GANAB Neutral alpha-glucosidase AB, Sus scrofa

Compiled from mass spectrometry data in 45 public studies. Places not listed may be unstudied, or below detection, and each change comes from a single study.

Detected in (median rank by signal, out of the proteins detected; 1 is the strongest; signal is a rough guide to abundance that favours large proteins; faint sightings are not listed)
- anterior pituitary cells; rank 110 of 6400 (1 study)
- pituitary gland; rank 120 of 6400 (1 study)
- IPEC-J2 cells; rank 74 of 2000 (1 study)
- granulosa cells; rank 100 of 3700 (2 studies, 79 to 130)
- IPEC-J2 cells (Sus scrofa with Salmonella enterica); rank 94 of 2100 (1 study)
- endometrium; rank 150 of 5100 (1 study)
- peripheral blood mononuclear cells; rank 160 of 2800 (1 study)
- airway leukocytes; rank 160 of 2400 (1 study)
- pancreas; rank 270 of 6500 (2 studies, 210 to 340)
- bladder urothelium; rank 78 of 490 (1 study)
- pancreatic ductal organoids; rank 340 of 8300 (1 study)
- Sertoli cells; rank 31 of 59 (1 study)
- oocytes; rank 180 of 1700 (1 study)
- muscle satellite cells; rank 230 of 2700 (1 study)
- jejunum (Sus scrofa domesticus with Porcine epidemic diarrhea virus); rank 160 of 1300 (1 study)
- lung lower lobe; rank 260 of 3200 (1 study)
- lung upper lobe; rank 260 of 2900 (1 study)
- kidney; rank 280 of 3300 (1 study)
- jejunum; rank 190 of 1300 (1 study)
- retina; rank 130 of 630 (2 studies, 120 to 140)
- distal colon; rank 290 of 3200 (1 study)
- jejunum; rank 310 of 3500 (1 study)
- liver; rank 320 of 3700 (2 studies, 270 to 370)
- ileum; rank 310 of 3300 (1 study)
- cerebral cortex; rank 390 of 4600 (1 study)
- left atrium; rank 480 of 5200 (1 study)
- stomach pylorus; rank 400 of 3000 (1 study)
- small intestine submucosa; rank 260 of 1300 (1 study)
- lung; rank 470 of 4200 (2 studies, 200 to 750)
- left ventricle; rank 530 of 5000 (1 study)
- duodenum; rank 440 of 3500 (1 study)
- right atrium; rank 540 of 5200 (1 study)
- cecum; rank 450 of 3500 (1 study)
- proximal colon; rank 460 of 3500 (1 study)
- right ventricle; rank 560 of 5000 (1 study)
- caudate nucleus; rank 580 of 5100 (1 study)
- maxillary alveolar bone; rank 170 of 430 (1 study)
- breast; rank 440 of 2200 (1 study)
- lung; rank 660 of 4600 (1 study)
- mandibular alveolar bone; rank 210 of 400 (1 study)
- vocal fold; rank 420 of 1600 (1 study)
- articular cartilage; rank 270 of 520 (1 study)
- artery; rank 600 of 2100 (1 study)
- longissimus dorsi muscle; rank 950 of 5100 (1 study)
- skeletal muscle; rank 670 of 2100 (3 studies, 560 to 1500)
- cerebrospinal fluid; rank 450 of 740 (1 study)
- glomerulus; rank 630 of 1400 (1 study)
- blood plasma; rank 660 of 1000 (1 study)
- stomach fundus; rank 1000 of 2400 (1 study)
- heart left ventricle; rank 1100 of 2400 (2 studies, 780 to 1300)
- heart; rank 1300 of 2400 (1 study)
- sperm; rank 1200 of 1800 (1 study)

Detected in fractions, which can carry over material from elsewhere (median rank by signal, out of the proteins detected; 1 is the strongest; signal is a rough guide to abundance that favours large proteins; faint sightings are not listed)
- milk, extracellular vesicles; rank 29 of 280 (1 study)
- liver, cytosol; rank 120 of 1300 (1 study)
- liver, microsomes; rank 210 of 1800 (1 study)
- artery, decellularized extracellular matrix; rank 410 of 2400 (1 study)
- liver, microsomes; rank 360 of 1600 (1 study)

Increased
- blood plasma of female Yorkshire pigs depleted of abundant proteins, 36 h into the experiment | abdominal sepsis with early APRV vs sham laparotomy | 1.8x (n=4)
- skeletal muscle of domestic pigs | DMD exon 52 deletion vs wild type, younger than 1 week | 1.7x (n=4)
- skeletal muscle (tibialis cranialis) of 3.5-month-old pigs | Duchenne muscular dystrophy model (DMD exon 52 deletion) vs wild type | 1.6x (n=3)